**Canis lupus CLPS (Colipase)**

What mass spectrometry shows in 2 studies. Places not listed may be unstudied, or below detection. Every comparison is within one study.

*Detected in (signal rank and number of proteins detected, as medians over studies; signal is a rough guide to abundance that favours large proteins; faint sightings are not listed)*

• palaeofaeces — no. 8 of 33 (1 study)
• cerebrospinal fluid — no. 560 of 1000 (1 study)

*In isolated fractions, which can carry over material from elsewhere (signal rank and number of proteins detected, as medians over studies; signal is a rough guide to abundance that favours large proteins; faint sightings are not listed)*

• cerebrospinal fluid, extracellular vesicles — no. 150 of 1300 (1 study)